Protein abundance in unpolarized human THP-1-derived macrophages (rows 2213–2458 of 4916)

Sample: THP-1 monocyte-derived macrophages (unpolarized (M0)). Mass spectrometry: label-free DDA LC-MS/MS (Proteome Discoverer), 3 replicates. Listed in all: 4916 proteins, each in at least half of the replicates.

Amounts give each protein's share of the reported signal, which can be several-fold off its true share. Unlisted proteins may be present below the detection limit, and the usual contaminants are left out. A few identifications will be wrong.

C1orf50 Uncharacterized protein C1orf50	36 ppm
CNOT9 CCR4-NOT transcription complex subunit 9	36 ppm
VPS11 Vacuolar protein sorting-associated protein 11 homolog	36 ppm
MRPL37 Large ribosomal subunit protein mL37	36 ppm
PRP4K Serine/threonine-protein kinase PRP4 homolog	36 ppm
EXOC4 Exocyst complex component 4	36 ppm
PDE4DIP Myomegalin	36 ppm
GNAQ Guanine nucleotide-binding protein G(q) subunit alpha	36 ppm
TBC1D15 TBC1 domain family member 15	35 ppm
KPNA3 Importin subunit alpha-4	35 ppm
MGST2 Microsomal glutathione S-transferase 2	35 ppm
YTHDC1 YTH domain-containing protein 1	35 ppm
YTHDF2 YTH domain-containing family protein 2	35 ppm
SMS Spermine synthase	35 ppm
COX17 Cytochrome c oxidase copper chaperone	35 ppm
GHITM Growth hormone-inducible transmembrane protein	35 ppm
STING1 Stimulator of interferon genes protein	35 ppm
HEBP1 Heme-binding protein 1	35 ppm
ENG Endoglin	35 ppm
EML2 Echinoderm microtubule-associated protein-like 2	35 ppm
IER3IP1 Immediate early response 3-interacting protein 1	35 ppm
GATAD2A Transcriptional repressor p66-alpha	35 ppm
RAP2B Ras-related protein Rap-2b	35 ppm
GCLM Glutamate--cysteine ligase regulatory subunit	35 ppm
TNIK TRAF2 and NCK-interacting protein kinase	35 ppm
AGPAT5 1-acyl-sn-glycerol-3-phosphate acyltransferase epsilon	35 ppm
DHRS9 Dehydrogenase/reductase SDR family member 9	35 ppm
TYROBP TYRO protein tyrosine kinase-binding protein	35 ppm
PRPF38A Pre-mRNA-splicing factor 38A	35 ppm
CGGBP1 CGG triplet repeat-binding protein 1	35 ppm
GSDMD Gasdermin-D	35 ppm
RTN1 Reticulon-1	35 ppm
AMPD2 AMP deaminase 2	35 ppm
GRWD1 Glutamate-rich WD repeat-containing protein 1	35 ppm
SDF4 45 kDa calcium-binding protein	35 ppm
CLASP2 CLIP-associating protein 2	35 ppm
CHAMP1 Chromosome alignment-maintaining phosphoprotein 1	35 ppm
UQCC1 Ubiquinol-cytochrome c reductase complex assembly factor 1	35 ppm
MMP9 Matrix metalloproteinase-9	35 ppm
PAXX Protein PAXX	35 ppm
PSPH Phosphoserine phosphatase	35 ppm
CSNK1A1 Casein kinase I isoform alpha	35 ppm
EPS15L1 Epidermal growth factor receptor substrate 15-like 1	35 ppm
DFFA DNA fragmentation factor subunit alpha	35 ppm
PRKRA Interferon-inducible double-stranded RNA-dependent protein kinase activator A	35 ppm
LSM14A Protein LSM14 homolog A	35 ppm
USP8 Ubiquitin carboxyl-terminal hydrolase 8	35 ppm
COPS5 COP9 signalosome complex subunit 5	35 ppm
MTCH1 Mitochondrial carrier homolog 1	35 ppm
HDDC2 5'-deoxynucleotidase HDDC2	35 ppm
CHP1 Calcineurin B homologous protein 1	35 ppm
ARF6 ADP-ribosylation factor 6	35 ppm
MOV10 Helicase MOV-10	35 ppm
ARAP1 Arf-GAP with Rho-GAP domain, ANK repeat and PH domain-containing protein 1	34 ppm
NDUFB4 NADH dehydrogenase [ubiquinone] 1 beta subcomplex subunit 4	34 ppm
SLC44A1 Choline transporter-like protein 1	34 ppm
RBM12B RNA-binding protein 12B	34 ppm
EIF2B3 Translation initiation factor eIF2B subunit gamma	34 ppm
NARF Nuclear prelamin A recognition factor	34 ppm
NDUFV2 NADH dehydrogenase [ubiquinone] flavoprotein 2, mitochondrial	34 ppm
BCAT1 Branched-chain-amino-acid aminotransferase, cytosolic	34 ppm
PCYT2 Ethanolamine-phosphate cytidylyltransferase	34 ppm
SLC20A1 Sodium-dependent phosphate transporter 1	34 ppm
PTGES2 Prostaglandin E synthase 2	34 ppm
THEMIS2 Protein THEMIS2	34 ppm
LMAN2L VIP36-like protein	34 ppm
UBE2Q1 Ubiquitin-conjugating enzyme E2 Q1	34 ppm
RPS6KA3 Ribosomal protein S6 kinase alpha-3	34 ppm
TOLLIP Toll-interacting protein	34 ppm
AKT1 RAC-alpha serine/threonine-protein kinase	34 ppm
HSD11B1 11-beta-hydroxysteroid dehydrogenase 1	34 ppm
CD300A CMRF35-like molecule 8	34 ppm
MDN1 Midasin	34 ppm
PPIG Peptidyl-prolyl cis-trans isomerase G	34 ppm
PPP4R2 Serine/threonine-protein phosphatase 4 regulatory subunit 2	34 ppm
RRM2 Ribonucleoside-diphosphate reductase subunit M2	34 ppm
TRABD TraB domain-containing protein	34 ppm
IKBKB Inhibitor of nuclear factor kappa-B kinase subunit beta	33 ppm
ZPR1 Zinc finger protein ZPR1	33 ppm
CDK5RAP3 CDK5 regulatory subunit-associated protein 3	33 ppm
ZC3H14 Zinc finger CCCH domain-containing protein 14	33 ppm
NIFK MKI67 FHA domain-interacting nucleolar phosphoprotein	33 ppm
LRCH4 Leucine-rich repeat and calponin homology domain-containing protein 4	33 ppm
CISD1 CDGSH iron-sulfur domain-containing protein 1	33 ppm
ADO 2-aminoethanethiol dioxygenase	33 ppm
GTF2F1 General transcription factor IIF subunit 1	33 ppm
ABHD12 Lysophosphatidylserine lipase ABHD12	33 ppm
DENND4B DENN domain-containing protein 4B	33 ppm
SPP1 Osteopontin	33 ppm
GALE UDP-glucose 4-epimerase	33 ppm
RCOR1 REST corepressor 1	33 ppm
SMAP Small acidic protein	33 ppm
STX7 Syntaxin-7	33 ppm
SNAP29 Synaptosomal-associated protein 29	33 ppm
COPS3 COP9 signalosome complex subunit 3	33 ppm
FAR1 Fatty acyl-CoA reductase 1	33 ppm
ARL6IP4 ADP-ribosylation factor-like protein 6-interacting protein 4	33 ppm
SRPK1 SRSF protein kinase 1	33 ppm
LNPEP Leucyl-cystinyl aminopeptidase	33 ppm
SEL1L Protein sel-1 homolog 1	33 ppm
BMS1 Ribosome biogenesis protein BMS1 homolog	33 ppm
DDX24 ATP-dependent RNA helicase DDX24	33 ppm
RIOK3 Serine/threonine-protein kinase RIO3	33 ppm
SCAF11 Protein SCAF11	33 ppm
CD82 CD82 antigen	33 ppm
TNKS1BP1 182 kDa tankyrase-1-binding protein	33 ppm
NIF3L1 NIF3-like protein 1	32 ppm
CNOT3 CCR4-NOT transcription complex subunit 3	32 ppm
ATAD1 Outer mitochondrial transmembrane helix translocase	32 ppm
UBLCP1 Ubiquitin-like domain-containing CTD phosphatase 1	32 ppm
TGOLN2 Trans-Golgi network integral membrane protein 2	32 ppm
AKAP8L A-kinase anchor protein 8-like	32 ppm
PPM1B Protein phosphatase 1B	32 ppm
ARMC6 Armadillo repeat-containing protein 6	32 ppm
DNASE2 Deoxyribonuclease-2-alpha	32 ppm
MCCC1 Methylcrotonoyl-CoA carboxylase subunit alpha, mitochondrial	32 ppm
NUP62 Nuclear pore glycoprotein p62	32 ppm
CBX1 Chromobox protein homolog 1	32 ppm
CPOX Oxygen-dependent coproporphyrinogen-III oxidase, mitochondrial	32 ppm
BRD4 Bromodomain-containing protein 4	32 ppm
POLR1C DNA-directed RNA polymerases I and III subunit RPAC1	32 ppm
RBM26 RNA-binding protein 26	32 ppm
GMPR2 GMP reductase 2	32 ppm
TOMM20 Mitochondrial import receptor subunit TOM20 homolog	32 ppm
MRPL19 Large ribosomal subunit protein bL19m	32 ppm
SMARCE1 SWI/SNF-related matrix-associated actin-dependent regulator of chromatin subfamily E member 1	32 ppm
PIP4P1 Type 1 phosphatidylinositol 4,5-bisphosphate 4-phosphatase	32 ppm
ABHD10 Palmitoyl-protein thioesterase ABHD10, mitochondrial	32 ppm
AGL Glycogen debranching enzyme	31 ppm
DENND3 DENN domain-containing protein 3	31 ppm
CMPK2 UMP-CMP kinase 2, mitochondrial	31 ppm
PIGT GPI-anchor transamidase component PIGT	31 ppm
CEBPZ CCAAT/enhancer-binding protein zeta	31 ppm
POLR2H DNA-directed RNA polymerases I, II, and III subunit RPABC3	31 ppm
CDIPT CDP-diacylglycerol--inositol 3-phosphatidyltransferase	31 ppm
GK Glycerol kinase	31 ppm
CHMP7 Charged multivesicular body protein 7	31 ppm
AAAS Aladin	31 ppm
ANKFY1 Rabankyrin-5	31 ppm
GTPBP1 GTP-binding protein 1	31 ppm
ARFGAP1 ADP-ribosylation factor GTPase-activating protein 1	31 ppm
DNAJC2 DnaJ homolog subfamily C member 2	31 ppm
MIA3 Transport and Golgi organization protein 1 homolog	31 ppm
PIK3CD Phosphatidylinositol 4,5-bisphosphate 3-kinase catalytic subunit delta isoform	31 ppm
ITGAV Integrin alpha-V	31 ppm
AMPD3 AMP deaminase 3	31 ppm
FAM136A Protein FAM136A	31 ppm
SLPI Antileukoproteinase	31 ppm
PPP2CA Serine/threonine-protein phosphatase 2A catalytic subunit alpha isoform	31 ppm
MAGT1 Dolichyl-diphosphooligosaccharide--protein glycosyltransferase subunit MAGT1	31 ppm
CD2AP CD2-associated protein	31 ppm
MRPL3 Large ribosomal subunit protein uL3m	31 ppm
SPCS3 Signal peptidase complex subunit 3	31 ppm
ACACA Acetyl-CoA carboxylase 1	31 ppm
ABHD16A Phosphatidylserine lipase ABHD16A	31 ppm
IWS1 Protein IWS1 homolog	31 ppm
VPS4A Vacuolar protein sorting-associated protein 4A	31 ppm
NEK7 Serine/threonine-protein kinase Nek7	31 ppm
DNAJC11 DnaJ homolog subfamily C member 11	31 ppm
ZNF326 DBIRD complex subunit ZNF326	31 ppm
CD47 Leukocyte surface antigen CD47	31 ppm
REPS1 RalBP1-associated Eps domain-containing protein 1	31 ppm
NCAPH Condensin complex subunit 2	31 ppm
PGM3 Phosphoacetylglucosamine mutase	31 ppm
EML3 Echinoderm microtubule-associated protein-like 3	31 ppm
PIR Pirin	31 ppm
MICAL2 [F-actin]-monooxygenase MICAL2	31 ppm
NSFL1C NSFL1 cofactor p47	31 ppm
MRPL45 Large ribosomal subunit protein mL45	31 ppm
SLC25A22 Mitochondrial glutamate carrier 1	31 ppm
PSMG2 Proteasome assembly chaperone 2	31 ppm
GPKOW G-patch domain and KOW motifs-containing protein	31 ppm
MRPL44 Large ribosomal subunit protein mL44	31 ppm
DYNC1LI2 Cytoplasmic dynein 1 light intermediate chain 2	30 ppm
DNAJA3 DnaJ homolog subfamily A member 3, mitochondrial	30 ppm
RIC8A Chaperone Ric-8A	30 ppm
UFD1 Ubiquitin recognition factor in ER-associated degradation protein 1	30 ppm
CDK5 Cyclin-dependent kinase 5	30 ppm
RBM22 Pre-mRNA-splicing factor RBM22	30 ppm
RFC2 Replication factor C subunit 2	30 ppm
DGLUCY D-glutamate cyclase, mitochondrial	30 ppm
RIDA 2-iminobutanoate/2-iminopropanoate deaminase	30 ppm
NDUFA13 NADH dehydrogenase [ubiquinone] 1 alpha subcomplex subunit 13	30 ppm
HYPK Huntingtin-interacting protein K	30 ppm
GOLPH3 Golgi phosphoprotein 3	30 ppm
DNPEP Aspartyl aminopeptidase	30 ppm
PRXL2A Peroxiredoxin-like 2A	30 ppm
SNTB1 Beta-1-syntrophin	30 ppm
OXCT1 Succinyl-CoA:3-ketoacid coenzyme A transferase 1, mitochondrial	30 ppm
CCDC22 Coiled-coil domain-containing protein 22	30 ppm
CLEC11A C-type lectin domain family 11 member A	30 ppm
SCYL1 N-terminal kinase-like protein	30 ppm
RAB8B Ras-related protein Rab-8B	30 ppm
EMC8 ER membrane protein complex subunit 8	30 ppm
CTTN Src substrate cortactin	30 ppm
PANX1 Pannexin-1	30 ppm
RPA3 Replication protein A 14 kDa subunit	29 ppm
TUBGCP2 Gamma-tubulin complex component 2	29 ppm
STUB1 E3 ubiquitin-protein ligase CHIP	29 ppm
MRPL24 Large ribosomal subunit protein uL24m	29 ppm
HPF1 Histone PARylation factor 1	29 ppm
ILVBL 2-hydroxyacyl-CoA lyase 2	29 ppm
NAPG Gamma-soluble NSF attachment protein	29 ppm
SHTN1 Shootin-1	29 ppm
ZRANB2 Zinc finger Ran-binding domain-containing protein 2	29 ppm
PIN1 Peptidyl-prolyl cis-trans isomerase NIMA-interacting 1	29 ppm
TRAPPC3 Trafficking protein particle complex subunit 3	29 ppm
TRMT112 Multifunctional methyltransferase subunit TRM112-like protein	29 ppm
ADPRS ADP-ribosylhydrolase ARH3	29 ppm
NELFE Negative elongation factor E	29 ppm
CPSF2 Cleavage and polyadenylation specificity factor subunit 2	29 ppm
RING1 E3 ubiquitin-protein ligase RING1	29 ppm
EIF2B2 Translation initiation factor eIF2B subunit beta	29 ppm
TAF15 TATA-binding protein-associated factor 2N	29 ppm
PFDN4 Prefoldin subunit 4	29 ppm
UPP1 Uridine phosphorylase 1	29 ppm
SPG21 Maspardin	29 ppm
PNPO Pyridoxine-5'-phosphate oxidase	29 ppm
NF1 Neurofibromin	29 ppm
DIDO1 Death-inducer obliterator 1	29 ppm
VMA21 Vacuolar ATPase assembly integral membrane protein VMA21	29 ppm
ANKS1A Ankyrin repeat and SAM domain-containing protein 1A	29 ppm
SCPEP1 Retinoid-inducible serine carboxypeptidase	29 ppm
ZNG1A Zinc-regulated GTPase metalloprotein activator 1A	29 ppm
ZNF622 Cytoplasmic 60S subunit biogenesis factor ZNF622	29 ppm
PDIA5 Protein disulfide-isomerase A5	29 ppm
RAB7B Ras-related protein Rab-7b	29 ppm
PRKAA1 5'-AMP-activated protein kinase catalytic subunit alpha-1	29 ppm
KPNA1 Importin subunit alpha-5	28 ppm
S100A13 Protein S100-A13	28 ppm
DOK3 Docking protein 3	28 ppm
MRPL1 Large ribosomal subunit protein uL1m	28 ppm
NAGK N-acetyl-D-glucosamine kinase	28 ppm
TPD52 Tumor protein D52	28 ppm
PXK PX domain-containing protein kinase-like protein	28 ppm
NECAP2 Adaptin ear-binding coat-associated protein 2	28 ppm
PSMB5 Proteasome subunit beta type-5	28 ppm
MMUT Methylmalonyl-CoA mutase, mitochondrial	28 ppm
POLR2A DNA-directed RNA polymerase II subunit RPB1	28 ppm
TRAFD1 TRAF-type zinc finger domain-containing protein 1	28 ppm
DOCK5 Dedicator of cytokinesis protein 5	28 ppm
PRMT3 Protein arginine N-methyltransferase 3	28 ppm
GOLGB1 Golgin subfamily B member 1	28 ppm
MYG1 MYG1 exonuclease	28 ppm
FBXL18 F-box/LRR-repeat protein 18	28 ppm
GBP1 Guanylate-binding protein 1	28 ppm